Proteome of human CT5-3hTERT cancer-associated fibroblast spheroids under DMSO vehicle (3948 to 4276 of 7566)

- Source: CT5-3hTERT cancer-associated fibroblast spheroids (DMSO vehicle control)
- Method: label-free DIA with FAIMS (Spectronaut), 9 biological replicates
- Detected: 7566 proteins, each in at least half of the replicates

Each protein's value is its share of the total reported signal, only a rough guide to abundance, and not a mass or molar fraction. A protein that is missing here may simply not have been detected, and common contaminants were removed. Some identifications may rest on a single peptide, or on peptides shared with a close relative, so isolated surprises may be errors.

rank	gene	name	amount (ppm)
3948	RAB24	Ras-related protein Rab-24	14
3949	SEL1L3	Protein sel-1 homolog 3	14
3950	NTPCR	Cancer-related nucleoside-triphosphatase	14
3951	PDE4DIP	Myomegalin	14
3952	C3	Complement C3	14
3953	TMX2	Thioredoxin-related transmembrane protein 2	14
3954	RCOR1	REST corepressor 1	14
3955	BCAS3	BCAS3 microtubule associated cell migration factor	14
3956	USP46	Ubiquitin carboxyl-terminal hydrolase 46	14
3957	CELF2	CUGBP Elav-like family member 2	14
3958	DHX57	Putative ATP-dependent RNA helicase DHX57	14
3959	PHF6	PHD finger protein 6	14
3960	BST1	ADP-ribosyl cyclase/cyclic ADP-ribose hydrolase 2	14
3961	HPF1	Histone PARylation factor 1	14
3962	IMP4	U3 small nucleolar ribonucleoprotein protein IMP4	14
3963	SCRN2	Secernin-2	14
3964	OSBPL10	Oxysterol-binding protein-related protein 10	14
3965	ILVBL	2-hydroxyacyl-CoA lyase 2	14
3966	ELAC2	Zinc phosphodiesterase ELAC protein 2	14
3967	ARHGEF11	Rho guanine nucleotide exchange factor 11	14
3968	FCHO2	F-BAR domain only protein 2	14
3969	RTRAF	RNA transcription, translation and transport factor protein	14
3970	ANKMY2	Ankyrin repeat and MYND domain-containing protein 2	14
3971	RPIA	Ribose-5-phosphate isomerase	14
3972	RBM27	RNA-binding protein 27	14
3973	CMTM3	CKLF-like MARVEL transmembrane domain-containing protein 3	14
3974	CAB39L	Calcium-binding protein 39-like	14
3975	C19orf53	Leydig cell tumor 10 kDa protein homolog	14
3976	TOE1	Target of EGR1 protein 1	14
3977	SRPK1	SRSF protein kinase 1	14
3978	NFAT5	Nuclear factor of activated T-cells 5	14
3979	PFDN2	Prefoldin subunit 2	14
3980	NHERF2	Na(+)/H(+) exchange regulatory cofactor NHE-RF2	14
3981	CRYL1	Lambda-crystallin homolog	14
3982	PRKCI	Protein kinase C iota type	14
3983	SLC25A51	Mitochondrial nicotinamide adenine dinucleotide transporter SLC25A51	14
3984	RASA1	Ras GTPase-activating protein 1	14
3985	DBI	Acyl-CoA-binding protein	14
3986	YBX1	Y-box-binding protein 1	14
3987	RASA3	Ras GTPase-activating protein 3	14
3988	KLHL22	Kelch-like protein 22	14
3989	THSD4	Thrombospondin type-1 domain-containing protein 4	14
3990	HACL1	2-hydroxyacyl-CoA lyase 1	14
3991	TOM1	Target of Myb1 membrane trafficking protein	14
3992	EMC10	ER membrane protein complex subunit 10	14
3993	C11orf68	UPF0696 protein C11orf68	14
3994	ANKLE2	Ankyrin repeat and LEM domain-containing protein 2	14
3995	FAM120C	Constitutive coactivator of PPAR-gamma-like protein 2	14
3996	PNPLA2	Patatin-like phospholipase domain-containing protein 2	14
3997	SMG8	Nonsense-mediated mRNA decay factor SMG8	14
3998	SCIN	Scinderin	14
3999	CCDC9	Coiled-coil domain-containing protein 9	14
4000	CACNB3	Voltage-dependent L-type calcium channel subunit beta-3	14
4001	RUFY1	RUN and FYVE domain-containing protein 1	14
4002	HPS6	BLOC-2 complex member HPS6	14
4003	ARHGEF12	Rho guanine nucleotide exchange factor 12	14
4004	PPIG	Peptidyl-prolyl cis-trans isomerase G	14
4005	ZPR1	Zinc finger protein ZPR1	14
4006	ODR4	Protein odr-4 homolog	14
4007	CSNK1G3	Casein kinase I isoform gamma-3	14
4008	UPP1	Uridine phosphorylase 1	14
4009	RELN	Reelin	14
4010	LTN1	E3 ubiquitin-protein ligase listerin	14
4011	NMI	N-myc-interactor	14
4012	BCL10	B-cell lymphoma/leukemia 10	14
4013	ZC3H13	Zinc finger CCCH domain-containing protein 13	14
4014	TRHDE	Thyrotropin-releasing hormone-degrading ectoenzyme	14
4015	COG1	Conserved oligomeric Golgi complex subunit 1	14
4016	NPR2	Atrial natriuretic peptide receptor 2	14
4017	CHD1L	Chromodomain-helicase-DNA-binding protein 1-like	14
4018	ASPSCR1	Tether containing UBX domain for GLUT4	14
4019	RXRB	Retinoic acid receptor RXR-beta	14
4020	SNX30	Sorting nexin-30	14
4021	ANAPC10	Anaphase-promoting complex subunit 10	14
4022	ZNF593	Zinc finger protein 593	14
4023	CD33	Myeloid cell surface antigen CD33	14
4024	PPP1R9B	Neurabin-2	14
4025	BMI1	Polycomb complex protein BMI-1	14
4026	YY1	Transcriptional repressor protein YY1	14
4027	PTPRA	Receptor-type tyrosine-protein phosphatase alpha	14
4028	TCF7L2	Transcription factor 7-like 2	14
4029	NAT1	Arylamine N-acetyltransferase 1	14
4030	SAMD9	Sterile alpha motif domain-containing protein 9	14
4031	DDX20	Probable ATP-dependent RNA helicase DDX20	14
4032	INTS14	Integrator complex subunit 14	14
4033	CDC23	Cell division cycle protein 23 homolog	14
4034	LHPP	Phospholysine phosphohistidine inorganic pyrophosphate phosphatase	14
4035	PPFIA2	Liprin-alpha-2	14
4036	CRNKL1	Crooked neck-like protein 1	14
4037	ABHD5	1-acylglycerol-3-phosphate O-acyltransferase ABHD5	14
4038	NKTR	NK-tumor recognition protein	14
4039	VPS13A	Intermembrane lipid transfer protein VPS13A	14
4040	ACSF2	Medium-chain acyl-CoA ligase ACSF2, mitochondrial	14
4041	C15orf61	Uncharacterized protein C15orf61	14
4042	TK2	Thymidine kinase 2, mitochondrial	14
4043	IFITM1	Interferon-induced transmembrane protein 1	14
4044	PRORP	Mitochondrial ribonuclease P catalytic subunit	14
4045	ARSK	Arylsulfatase K	14
4046	NUDT4B/NUDT4	Diphosphoinositol polyphosphate phosphohydrolase NUDT4B	14
4047	DUSP3	Dual specificity protein phosphatase 3	14
4048	GBP4	Guanylate-binding protein 4	14
4049	NEMP1	Nuclear envelope integral membrane protein 1	14
4050	PRKD2	Serine/threonine-protein kinase D2	13
4051	TARS2	Threonine--tRNA ligase, mitochondrial	13
4052	SEMA5A	Semaphorin-5A	13
4053	PTMA	Prothymosin alpha	13
4054	MSTO1	Protein misato homolog 1	13
4055	WDR91	WD repeat-containing protein 91	13
4056	NUBP2	Cytosolic Fe-S cluster assembly factor NUBP2	13
4057	TUBGCP4	Gamma-tubulin complex component 4	13
4058	FLYWCH1	FLYWCH-type zinc finger-containing protein 1	13
4059	CCN1	CCN family member 1	13
4060	CAPN5	Calpain-5	13
4061	LRCH1	Leucine-rich repeat and calponin homology domain-containing protein 1	13
4062	RBMY1A1/RBMY1F	RNA-binding motif protein, Y chromosome, family 1 member A1	13
4063	QTRT1	Queuine tRNA-ribosyltransferase catalytic subunit 1	13
4064	COX7C	Cytochrome c oxidase subunit 7C, mitochondrial	13
4065	UCHL3	Ubiquitin carboxyl-terminal hydrolase isozyme L3	13
4066	PPIL4	Peptidyl-prolyl cis-trans isomerase-like 4	13
4067	AKT3	RAC-gamma serine/threonine-protein kinase	13
4068	PSMF1	Proteasome inhibitor PI31 subunit	13
4069	ARHGAP10	Rho GTPase-activating protein 10	13
4070	MTIF2	Translation initiation factor IF-2, mitochondrial	13
4071	SMAP1	Stromal membrane-associated protein 1	13
4072	TRIM5	Tripartite motif-containing protein 5	13
4073	BIRC2	Baculoviral IAP repeat-containing protein 2	13
4074	NELFE	Negative elongation factor E	13
4075	KIF1C	Kinesin-like protein KIF1C	13
4076	TRAPPC13	Trafficking protein particle complex subunit 13	13
4077	GSTZ1	Maleylacetoacetate isomerase	13
4078	NOTCH2	Neurogenic locus notch homolog protein 2	13
4079	AFG2A	ATPase family gene 2 protein homolog A	13
4080	PRPF38A	Pre-mRNA-splicing factor 38A	13
4081	CWF19L1	CWF19-like protein 1	13
4082	PPP1R10	Serine/threonine-protein phosphatase 1 regulatory subunit 10	13
4083	MAP3K2	Mitogen-activated protein kinase kinase kinase 2	13
4084	ABCB10	ATP-binding cassette sub-family B member 10, mitochondrial	13
4085	CYP2U1	Cytochrome P450 2U1	13
4086	CDK19	Cyclin-dependent kinase 19	13
4087	PEX16	Peroxisomal membrane protein PEX16	13
4088	DOCK6	Dedicator of cytokinesis protein 6	13
4089	NUDT2	Bis(5'-nucleosyl)-tetraphosphatase [asymmetrical]	13
4090	MED23	Mediator of RNA polymerase II transcription subunit 23	13
4091	WASHC3	WASH complex subunit 3	13
4092	TMEM259	Membralin	13
4093	FGD4	FYVE, RhoGEF and PH domain-containing protein 4	13
4094	RAB31	Ras-related protein Rab-31	13
4095	STAM2	Signal transducing adapter molecule 2	13
4096	COQ8B	Atypical kinase COQ8B, mitochondrial	13
4097	HSD17B6	17-beta-hydroxysteroid dehydrogenase type 6	13
4098	KIAA0319L	Dyslexia-associated protein KIAA0319-like protein	13
4099	QRSL1	Glutamyl-tRNA(Gln) amidotransferase subunit A, mitochondrial	13
4100	ROMO1	Reactive oxygen species modulator 1	13
4101	MRPL49	Large ribosomal subunit protein mL49	13
4102	SLC39A7	Zinc transporter SLC39A7	13
4103	BORCS6	BLOC-1-related complex subunit 6	13
4104	OSBP2	Oxysterol-binding protein 2	13
4105	MTFR1L	Mitochondrial fission regulator 1-like	13
4106	ZNF800	Zinc finger protein 800	13
4107	COX15	Heme A synthase COX15	13
4108	VPS8	Vacuolar protein sorting-associated protein 8 homolog	13
4109	SMC2	Structural maintenance of chromosomes protein 2	13
4110	CAMSAP2	Calmodulin-regulated spectrin-associated protein 2	13
4111	HSF1	Heat shock factor protein 1	13
4112	OSTC	Oligosaccharyltransferase complex subunit OSTC	13
4113	UBTD2	Ubiquitin domain-containing protein 2	13
4114	TM4SF1	Transmembrane 4 L6 family member 1	13
4115	RFX1	MHC class II regulatory factor RFX1	13
4116	VIPAS39	Spermatogenesis-defective protein 39 homolog	13
4117	BRD2	Bromodomain-containing protein 2	13
4118	PGS1	CDP-diacylglycerol--glycerol-3-phosphate 3-phosphatidyltransferase, mitochondrial	13
4119	ALG11	GDP-Man:Man(3)GlcNAc(2)-PP-Dol alpha-1,2-mannosyltransferase	13
4120	PARL	Presenilin-associated rhomboid-like protein, mitochondrial	13
4121	INPP1	Inositol polyphosphate 1-phosphatase	13
4122	ITGA7	Integrin alpha-7	13
4123	TSPAN6	Tetraspanin-6	13
4124	EPN2	Epsin-2	13
4125	ATP6V0A2	V-type proton ATPase 116 kDa subunit a 2	13
4126	TTC7B	Tetratricopeptide repeat protein 7B	13
4127	ZNF384	Zinc finger protein 384	13
4128	VPS39	Vam6/Vps39-like protein	13
4129	CNNM2	Metal transporter CNNM2	13
4130	TMEM192	Transmembrane protein 192	13
4131	YTHDC1	YTH domain-containing protein 1	13
4132	SPECC1L	Cytospin-A	13
4133	CCDC50	Coiled-coil domain-containing protein 50	13
4134	DNAJC16	DnaJ homolog subfamily C member 16	13
4135	IMP3	U3 small nucleolar ribonucleoprotein protein IMP3	13
4136	IRS1	Insulin receptor substrate 1	13
4137	PTPRS	Receptor-type tyrosine-protein phosphatase S	13
4138	ZNF598	E3 ubiquitin-protein ligase ZNF598	13
4139	RNF185	E3 ubiquitin-protein ligase RNF185	13
4140	ARHGEF40	Rho guanine nucleotide exchange factor 40	13
4141	C2orf49	Ashwin	13
4142	TTC17	Tetratricopeptide repeat protein 17	13
4143	AURKAIP1	Small ribosomal subunit protein mS38	13
4144	USE1	Vesicle transport protein USE1	13
4145	AKR1C3	Aldo-keto reductase family 1 member C3	13
4146	PRKAB1	5'-AMP-activated protein kinase subunit beta-1	13
4147	SLC25A16	Solute carrier family 25 member 16	13
4148	RBM19	Probable RNA-binding protein 19	13
4149	HDAC6	Protein deacetylase HDAC6	13
4150	GDE1	Glycerophosphodiester phosphodiesterase 1	13
4151	PEX14	Peroxisomal membrane protein PEX14	13
4152	SNED1	Sushi, nidogen and EGF-like domain-containing protein 1	13
4153	ABCB1	ATP-dependent translocase ABCB1	13
4154	FMOD	Fibromodulin	13
4155	GNPNAT1	Glucosamine 6-phosphate N-acetyltransferase	13
4156	NUB1	NEDD8 ultimate buster 1	13
4157	ENSEMBL:ENSBTAP00000032840	taurus) similar to apolipoprotein B, partial	13
4158	ZW10	Centromere/kinetochore protein zw10 homolog	13
4159	BAG1	BAG family molecular chaperone regulator 1	13
4160	CCDC91	Coiled-coil domain-containing protein 91	13
4161	OXR1	Oxidation resistance protein 1	13
4162	SEC11C	Signal peptidase complex catalytic subunit SEC11C	13
4163	RABEP1	Rab GTPase-binding effector protein 1	13
4164	AATF	Protein AATF	13
4165	CARD19	Caspase recruitment domain-containing protein 19	13
4166	RAPH1	Ras-associated and pleckstrin homology domains-containing protein 1	13
4167	PLCB1	1-phosphatidylinositol 4,5-bisphosphate phosphodiesterase beta-1	13
4168	TCAF2	TRPM8 channel-associated factor 2	13
4169	TRMT2A	tRNA (uracil-5-)-methyltransferase homolog A	13
4170	NAA35	N-alpha-acetyltransferase 35, NatC auxiliary subunit	13
4171	F10	Coagulation factor X	12
4172	POLR3E	DNA-directed RNA polymerase III subunit RPC5	12
4173	NHLRC3	NHL repeat-containing protein 3	12
4174	TBC1D24	TBC1 domain family member 24	12
4175	DCP1A	mRNA-decapping enzyme 1A	12
4176	GPHN	Gephyrin	12
4177	PDCD5	Programmed cell death protein 5	12
4178	ITSN2	Intersectin-2	12
4179	TLR3	Toll-like receptor 3	12
4180	ALG8	Dolichyl pyrophosphate Glc1Man9GlcNAc2 alpha-1,3-glucosyltransferase	12
4181	NCAPD2	Condensin complex subunit 1	12
4182	PDF	Peptide deformylase, mitochondrial	12
4183	YTHDF2	YTH domain-containing family protein 2	12
4184	RPS15	Small ribosomal subunit protein uS19	12
4185	NAA30	N-alpha-acetyltransferase 30	12
4186	RAB11FIP5	Rab11 family-interacting protein 5	12
4187	KCTD21	BTB/POZ domain-containing protein KCTD21	12
4188	MED16	Mediator of RNA polymerase II transcription subunit 16	12
4189	ETV6	Transcription factor ETV6	12
4190	AOC3	Amine oxidase [copper-containing] 3	12
4191	APOBEC3C	DNA dC->dU-editing enzyme APOBEC-3C	12
4192	CENPB	Major centromere autoantigen B	12
4193	PTGR3	Prostaglandin reductase 3	12
4194	CFAP184	Cilia- and flagella-associated protein 184	12
4195	PEX3	Peroxisomal biogenesis factor 3	12
4196	INTS6	Integrator complex subunit 6	12
4197	ATAD3B	ATPase family AAA domain-containing protein 3B	12
4198	SIRT2	NAD-dependent protein deacetylase sirtuin-2	12
4199	FRG1	Protein FRG1	12
4200	SDHC	Succinate dehydrogenase cytochrome b560 subunit, mitochondrial	12
4201	QSOX2	Sulfhydryl oxidase 2	12
4202	UBXN7	UBX domain-containing protein 7	12
4203	PARP12	Protein mono-ADP-ribosyltransferase PARP12	12
4204	MCM4	DNA replication licensing factor MCM4	12
4205	LIMD1	LIM domain-containing protein 1	12
4206	MORC2	ATPase MORC2	12
4207	UBR2	E3 ubiquitin-protein ligase UBR2	12
4208	PARD3	Partitioning defective 3 homolog	12
4209	SLC4A4	Electrogenic sodium bicarbonate cotransporter 1	12
4210	ABHD10	Palmitoyl-protein thioesterase ABHD10, mitochondrial	12
4211	SLC39A11	Zinc transporter ZIP11	12
4212	P3H2	Prolyl 3-hydroxylase 2	12
4213	AGPAT2	1-acyl-sn-glycerol-3-phosphate acyltransferase beta	12
4214	AGA	N(4)-(beta-N-acetylglucosaminyl)-L-asparaginase	12
4215	IRF2BP1	Interferon regulatory factor 2-binding protein 1	12
4216	SMC5	Structural maintenance of chromosomes protein 5	12
4217	CHCHD6	MICOS complex subunit MIC25	12
4218	ARPIN	Arpin	12
4219	TEX264	Testis-expressed protein 264	12
4220	CENPC	Centromere protein C	12
4221	SLC9B2	Sodium/hydrogen exchanger 9B2	12
4222	SDF2L1	Stromal cell-derived factor 2-like protein 1	12
4223	GCA	Grancalcin	12
4224	SIPA1	Signal-induced proliferation-associated protein 1	12
4225	HSPA12A	Heat shock 70 kDa protein 12A	12
4226	CSGALNACT2	Chondroitin sulfate N-acetylgalactosaminyltransferase 2	12
4227	GLRX	Glutaredoxin-1	12
4228	GPC1	Glypican-1	12
4229	PHF3	PHD finger protein 3	12
4230	COMMD4	COMM domain-containing protein 4	12
4231	TELO2	Telomere length regulation protein TEL2 homolog	12
4232	RTN4IP1	NAD(P)H oxidoreductase RTN4IP1, mitochondrial	12
4233	RIN1	Ras and Rab interactor 1	12
4234	MTIF3	Translation initiation factor IF-3, mitochondrial	12
4235	RPA3	Replication protein A 14 kDa subunit	12
4236	PTGIS	Prostacyclin synthase	12
4237	PRTFDC1	Phosphoribosyltransferase domain-containing protein 1	12
4238	RCOR3	REST corepressor 3	12
4239	CEP135	Centrosomal protein of 135 kDa	12
4240	COL15A1	Collagen alpha-1(XV) chain	12
4241	AAMDC	Mth938 domain-containing protein	12
4242	BRI3BP	BRI3-binding protein	12
4243	CNEP1R1	Nuclear envelope phosphatase-regulatory subunit 1	12
4244	ZC3H18	Zinc finger CCCH domain-containing protein 18	12
4245	MAN2C1	Alpha-mannosidase 2C1	12
4246	GTF3C4	General transcription factor 3C polypeptide 4	12
4247	VAMP2	Vesicle-associated membrane protein 2	12
4248	PHLDA3	Pleckstrin homology-like domain family A member 3	12
4249	AXL	Tyrosine-protein kinase receptor UFO	12
4250	MDP1	Magnesium-dependent phosphatase 1	12
4251	GTF2H2/GTF2H2C	General transcription factor IIH subunit 2	12
4252	RABL6	Rab-like protein 6	12
4253	ZNFX1	NFX1-type zinc finger-containing protein 1	12
4254	DOK1	Docking protein 1	12
4255	PHLDB2	Pleckstrin homology-like domain family B member 2	12
4256	LGALS7	Galectin-7	12
4257	EPAS1	Endothelial PAS domain-containing protein 1	12
4258	SHKBP1	SH3KBP1-binding protein 1	12
4259	SAV1	Protein salvador homolog 1	12
4260	RELB	Transcription factor RelB	12
4261	NLRX1	NLR family member X1	12
4262	POLD2	DNA polymerase delta subunit 2	12
4263	COPS7A	COP9 signalosome complex subunit 7a	12
4264	TRAPPC8	Trafficking protein particle complex subunit 8	12
4265	MAPK9	Mitogen-activated protein kinase 9	12
4266	FLRT2	Leucine-rich repeat transmembrane protein FLRT2	12
4267	SEPHS2	Selenide, water dikinase 2	12
4268	SLC2A3/SLC2A14	Solute carrier family 2, facilitated glucose transporter member 3	12
4269	ENSEMBL:ENSBTAP00000014147	taurus) 12 kDa protein	12
4270	RNF20	E3 ubiquitin-protein ligase BRE1A	12
4271	TXNL4A	Thioredoxin-like protein 4A	12
4272	DIPK1A	Divergent protein kinase domain 1A	12
4273	ABCD1	ATP-binding cassette sub-family D member 1	12
4274	MYL6B	Myosin light chain 6B	12
4275	RHBDF1	Inactive rhomboid protein 1	12
4276	INTS4	Integrator complex subunit 4	12